Protein content of microvessels isolated from healthy adult human cerebral cortex [1-214 of 6422]

Microvessels were purified from snap-frozen cortical tissue of young healthy adult donors by homogenisation and dextran density centrifugation, using a protocol that avoids bovine serum albumin. The preparation holds endothelial cells, pericytes and smooth muscle along with attached astrocyte endfeet. Proteins were measured by label-free data-independent mass spectrometry.

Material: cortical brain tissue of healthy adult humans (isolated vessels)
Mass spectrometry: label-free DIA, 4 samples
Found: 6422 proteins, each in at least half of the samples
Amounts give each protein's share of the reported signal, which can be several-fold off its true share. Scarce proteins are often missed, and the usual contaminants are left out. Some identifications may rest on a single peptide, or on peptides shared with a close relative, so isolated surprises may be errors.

gene,name,amount (%)
H3-3A,Histone H3.3,1.5
H4C1,Histone H4,1.4
VIM,Vimentin,1.4
SLC2A1,"Solute carrier family 2, facilitated glucose transporter member 1",0.85
ATP1A2,Sodium/potassium-transporting ATPase subunit alpha-2,0.78
H1-2,Histone H1.2,0.73
ATP5F1A,"ATP synthase F(1) complex subunit alpha, mitochondrial",0.56
TUBA4A,Tubulin alpha-4A chain,0.56
H2AC4/H2AC25/H2AC6,Histone H2A type 1-B/E,0.56
MBP,Myelin basic protein,0.55
ATP5F1B,"ATP synthase F(1) complex subunit beta, mitochondrial",0.53
SLC25A6,ADP/ATP translocase 3,0.52
GNB1,Guanine nucleotide-binding protein G(I)/G(S)/G(T) subunit beta-1,0.52
ANXA2,Annexin A2,0.51
CTSD,Cathepsin D,0.5
HNRNPA2B1,Heterogeneous nuclear ribonucleoproteins A2/B1,0.47
ACTG1,"Actin, cytoplasmic 2",0.45
ITGB1,Integrin beta-1,0.43
ENTPD1,Ectonucleoside triphosphate diphosphohydrolase 1,0.41
FLNA,Filamin-A,0.41
GAPDH,Glyceraldehyde-3-phosphate dehydrogenase,0.38
MDH2,"Malate dehydrogenase, mitochondrial",0.37
TUBA1C,Tubulin alpha-1C chain,0.36
H3-7,Histone H3-7,0.35
PLP1,Myelin proteolipid protein,0.34
HNRNPD,Heterogeneous nuclear ribonucleoprotein D0,0.34
RPS27A,Ubiquitin-ribosomal protein eS31 fusion protein,0.32
PDIA3,Protein disulfide-isomerase A3,0.28
H2BC26,Histone H2B type 3-B,0.28
H2AX,Histone H2AX,0.27
ALB,Albumin,0.27
DPYSL2,Dihydropyrimidinase-related protein 2,0.26
ACTN4,Alpha-actinin-4,0.26
HSPA9,"Stress-70 protein, mitochondrial",0.25
RPS4X,"Small ribosomal subunit protein eS4, X isoform",0.25
HSPA8,Heat shock cognate 71 kDa protein,0.25
VCL,Vinculin,0.24
CANX,Calnexin,0.23
UQCRC1,"Cytochrome b-c1 complex subunit 1, mitochondrial",0.23
DHX9,ATP-dependent RNA helicase A,0.23
AOC3,Amine oxidase [copper-containing] 3,0.22
GGT5,Glutathione hydrolase 5 proenzyme,0.22
SLC3A2,Amino acid transporter heavy chain SLC3A2,0.22
TPM4,Tropomyosin alpha-4 chain,0.22
NCL,Nucleolin,0.22
CYB5R3,NADH-cytochrome b5 reductase 3,0.22
HADHA,"Trifunctional enzyme subunit alpha, mitochondrial",0.21
GNAI2,Guanine nucleotide-binding protein G(i) subunit alpha-2,0.21
HSP90B1,Endoplasmin,0.21
SYPL1,Synaptophysin-like protein 1,0.2
HSPA5,Endoplasmic reticulum chaperone BiP,0.2
RAB1A,Ras-related protein Rab-1A,0.2
RAP1A,Ras-related protein Rap-1A,0.19
SLC25A3,Solute carrier family 25 member 3,0.19
STOM,Stomatin,0.19
SPARCL1,SPARC-like protein 1,0.19
SDHA,"Succinate dehydrogenase [ubiquinone] flavoprotein subunit, mitochondrial",0.19
ATP2A2,Sarcoplasmic/endoplasmic reticulum calcium ATPase 2,0.19
PRDX1,Peroxiredoxin-1,0.18
HSPA6,Heat shock 70 kDa protein 6,0.18
HSD17B4,Peroxisomal multifunctional enzyme type 2,0.18
PRDX2,Peroxiredoxin-2,0.17
PODXL,Podocalyxin,0.17
SRSF3,Serine/arginine-rich splicing factor 3,0.17
GLUD1,"Glutamate dehydrogenase 1, mitochondrial",0.17
SPTBN1,"Spectrin beta chain, non-erythrocytic 1",0.17
GNB2,Guanine nucleotide-binding protein G(I)/G(S)/G(T) subunit beta-2,0.16
ANXA6,Annexin A6,0.16
LMNA,Prelamin-A/C,0.16
TUBB4B,Tubulin beta-4B chain,0.16
ITGA1,Integrin alpha-1,0.16
VDAC2,Non-selective voltage-gated ion channel VDAC2,0.16
HBB,Hemoglobin subunit beta,0.16
ABCB1,ATP-dependent translocase ABCB1,0.16
HNRNPA3,Heterogeneous nuclear ribonucleoprotein A3,0.16
ATP1A3,Sodium/potassium-transporting ATPase subunit alpha-3,0.16
HSPD1,"60 kDa heat shock protein, mitochondrial",0.16
HSPB1,Heat shock protein beta-1,0.16
GANAB,Neutral alpha-glucosidase AB,0.15
TLN1,Talin-1,0.15
F11R,Junctional adhesion molecule A,0.15
ACTG2,"Actin, gamma-enteric smooth muscle",0.15
ATP1A1,Sodium/potassium-transporting ATPase subunit alpha-1,0.15
HSD17B12,Very-long-chain 3-oxoacyl-CoA reductase,0.14
HNRNPC,Heterogeneous nuclear ribonucleoproteins C1/C2,0.14
EEF1A2,Elongation factor 1-alpha 2,0.14
COL18A1,Collagen alpha-1(XVIII) chain,0.14
MT-CO2,Cytochrome c oxidase subunit 2,0.14
UQCRC2,"Cytochrome b-c1 complex subunit 2, mitochondrial",0.14
ACTN1,Alpha-actinin-1,0.14
SPTAN1,"Spectrin alpha chain, non-erythrocytic 1",0.14
MATR3,Matrin-3,0.14
HSP90AA1,Heat shock protein HSP 90-alpha,0.14
PLEC,Plectin,0.14
NPM1,Nucleophosmin,0.13
PDHA1,"Pyruvate dehydrogenase E1 component subunit alpha, somatic form, mitochondrial",0.13
GNAO1,Guanine nucleotide-binding protein G(o) subunit alpha,0.13
CALD1,Caldesmon,0.13
HADHB,"Trifunctional enzyme subunit beta, mitochondrial",0.13
SLC44A2,Choline transporter-like protein 2,0.13
EPHX1,Epoxide hydrolase 1,0.13
SLC7A5,Large neutral amino acids transporter small subunit 1,0.13
ITGB6,Integrin beta-6,0.13
CNP,"2',3'-cyclic-nucleotide 3'-phosphodiesterase",0.13
HSPA1A/HSPA1B,Heat shock 70 kDa protein 1A,0.13
MYL9,Myosin regulatory light polypeptide 9,0.13
ALDOA,Fructose-bisphosphate aldolase A,0.12
CAVIN1,Caveolae-associated protein 1,0.12
A2M,Alpha-2-macroglobulin,0.12
TFRC,Transferrin receptor protein 1,0.12
MAOA,Amine oxidase [flavin-containing] A,0.12
CA4,Carbonic anhydrase 4,0.12
EHD2,EH domain-containing protein 2,0.12
PRDX3,"Thioredoxin-dependent peroxide reductase, mitochondrial",0.12
ANXA5,Annexin A5,0.12
HNRNPU,Heterogeneous nuclear ribonucleoprotein U,0.12
PHB2,Prohibitin-2,0.12
RPS2,Small ribosomal subunit protein uS5,0.12
AP2M1,AP-2 complex subunit mu,0.12
SLC6A12,Sodium- and chloride-dependent betaine transporter,0.12
ABCG2,Broad substrate specificity ATP-binding cassette transporter ABCG2,0.12
CD151,CD151 antigen,0.12
MACROH2A1,Core histone macro-H2A.1,0.11
SNRNP70,U1 small nuclear ribonucleoprotein 70 kDa,0.11
BCAM,Basal cell adhesion molecule,0.11
CD59,CD59 glycoprotein,0.11
HLA-A,"HLA class I histocompatibility antigen, A alpha chain",0.11
SRSF1,Serine/arginine-rich splicing factor 1,0.11
CLTC,Clathrin heavy chain 1,0.11
GSN,Gelsolin,0.11
PKM,Pyruvate kinase PKM,0.11
SQOR,"Sulfide:quinone oxidoreductase, mitochondrial",0.11
AHNAK,Neuroblast differentiation-associated protein AHNAK,0.11
PPIB,Peptidyl-prolyl cis-trans isomerase B,0.11
CS,"Citrate synthase, mitochondrial",0.11
LMNB2,Lamin-B2,0.11
HNRNPUL2,Heterogeneous nuclear ribonucleoprotein U-like protein 2,0.1
PRPF8,Pre-mRNA-processing-splicing factor 8,0.1
SYNGR2,Synaptogyrin-2,0.1
ERP44,Endoplasmic reticulum resident protein 44,0.1
TPI1,Triosephosphate isomerase,0.1
CD9,CD9 antigen,0.1
SLC25A24,Mitochondrial adenyl nucleotide antiporter SLC25A24,0.1
H1-0,Histone H1.0,0.1
ALDH2,"Aldehyde dehydrogenase, mitochondrial",0.1
ACAT1,"Acetyl-CoA acetyltransferase, mitochondrial",0.1
HBA1,Hemoglobin subunit alpha,0.1
PSAP,Prosaposin,0.098
BASP1,Brain acid soluble protein 1,0.098
MSN,Moesin,0.097
STX1A,Syntaxin-1A,0.096
SLC4A1,Band 3 anion transport protein,0.096
HNRNPDL,Heterogeneous nuclear ribonucleoprotein D-like,0.096
P4HB,Protein disulfide-isomerase,0.095
SLC38A3,Sodium-coupled neutral amino acid transporter 3,0.095
COX4I1,"Cytochrome c oxidase subunit 4 isoform 1, mitochondrial",0.094
ETFA,"Electron transfer flavoprotein subunit alpha, mitochondrial",0.094
H2AZ1/H2AZ2,Histone H2A.Z,0.094
ECH1,"Delta(3,5)-Delta(2,4)-dienoyl-CoA isomerase, mitochondrial",0.094
LGALS1,Galectin-1,0.093
CKB,Creatine kinase B-type,0.092
TMPO,"Lamina-associated polypeptide 2, isoform alpha",0.091
ILF3,Interleukin enhancer-binding factor 3,0.091
CLDN5,Claudin-5,0.09
BSG,Basigin,0.09
VDAC1,Non-selective voltage-gated ion channel VDAC1,0.09
HSP90AB1,Heat shock protein HSP 90-beta,0.09
VAPA,Vesicle-associated membrane protein-associated protein A,0.088
STXBP1,Syntaxin-binding protein 1,0.088
ACTR1A,Alpha-centractin,0.088
HNRNPL,Heterogeneous nuclear ribonucleoprotein L,0.088
ACO2,"Aconitate hydratase, mitochondrial",0.087
HAPLN2,Hyaluronan and proteoglycan link protein 2,0.087
LAMC1,Laminin subunit gamma-1,0.087
CALM1/CALM2/CALM3,Calmodulin-1,0.086
FGB,Fibrinogen beta chain,0.086
PURA,Transcriptional activator protein Pur-alpha,0.086
ASAH1,Acid ceramidase,0.086
ATP1B3,Sodium/potassium-transporting ATPase subunit beta-3,0.086
HLA-B,"HLA class I histocompatibility antigen, B alpha chain",0.086
SRSF7,Serine/arginine-rich splicing factor 7,0.085
SEC61A1,Protein transport protein Sec61 subunit alpha isoform 1,0.084
IMMT,MICOS complex subunit MIC60,0.084
PGAM5,"Serine/threonine-protein phosphatase PGAM5, mitochondrial",0.083
GOT2,"Aspartate aminotransferase, mitochondrial",0.083
TPP1,Tripeptidyl-peptidase 1,0.083
RTN3,Reticulon-3,0.083
CALR,Calreticulin,0.083
UQCRFS1,"Cytochrome b-c1 complex subunit Rieske, mitochondrial",0.082
SLC4A2,Anion exchange protein 2,0.082
LAMP2,Lysosome-associated membrane glycoprotein 2,0.082
RPS11,Small ribosomal subunit protein uS17,0.081
ESAM,Endothelial cell-selective adhesion molecule,0.081
MGST3,"Glutathione S-transferase 3, mitochondrial",0.08
DNM1,Dynamin-1,0.08
SLC1A2,Excitatory amino acid transporter 2,0.08
GFAP,Glial fibrillary acidic protein,0.08
HK1,Hexokinase-1,0.08
PGK1,Phosphoglycerate kinase 1,0.079
HNRNPM,Heterogeneous nuclear ribonucleoprotein M,0.079
SRSF6,Serine/arginine-rich splicing factor 6,0.077
RPS7,Small ribosomal subunit protein eS7,0.077
ENO1,Alpha-enolase,0.077
VWF,von Willebrand factor,0.077
DDOST,Dolichyl-diphosphooligosaccharide--protein glycosyltransferase 48 kDa subunit,0.076
PGRMC1,Membrane-associated progesterone receptor component 1,0.075
RRAS,Ras-related protein R-Ras,0.075
GGT1,Glutathione hydrolase 1 proenzyme,0.075
ITGA7,Integrin alpha-7,0.074
DLST,"Dihydrolipoyllysine-residue succinyltransferase component of 2-oxoglutarate dehydrogenase complex, mitochondrial",0.074
AP2B1,AP-2 complex subunit beta,0.074
MAOB,Amine oxidase [flavin-containing] B,0.074
HNRNPA1,Heterogeneous nuclear ribonucleoprotein A1,0.073
HP1BP3,Heterochromatin protein 1-binding protein 3,0.073

The glucose transporter GLUT1 (SLC2A1), the defining blood–brain barrier transporter, ranks among the most abundant proteins, alongside vimentin, annexin A2, AOC3 and GGT5, which are typical of vascular cells. ATP1A2 points to retained astrocyte endfeet. Histones are very prominent because the vessel preparation is rich in nuclei; myelin proteins such as MBP and PLP1 and plasma albumin show some carry-over of parenchyma and blood.